## Human plasma small-molecule anions at peak exercise versus rest in healthy adults

Healthy adults gave EDTA blood at rest and again at peak exercise, and both samples were processed to plasma. This compares the two time points within the same volunteers, who were controls in a study of scleroderma and pulmonary arterial hypertension. Negative-mode LC-MS mainly detects acidic metabolites.

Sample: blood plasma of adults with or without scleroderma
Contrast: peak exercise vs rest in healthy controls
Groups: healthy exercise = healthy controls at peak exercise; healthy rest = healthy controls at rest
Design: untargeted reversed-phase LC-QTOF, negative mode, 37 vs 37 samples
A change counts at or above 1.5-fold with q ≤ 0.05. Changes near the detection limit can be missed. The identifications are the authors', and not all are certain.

Of 80 compounds compared, 3 were higher and none lower in “healthy exercise” than in “healthy rest”.

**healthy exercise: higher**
Uric acid: 1.7×, 34/37 agree, q=0.002; dUMP: 1.6×, 32/35 agree, q=0.0003; Succinic acid: 1.5×, 28/37 agree, q=0.0007.

Succinic acid rises with peak exercise, in line with its release from working skeletal muscle. Higher uric acid fits accelerated purine nucleotide breakdown during strenuous effort.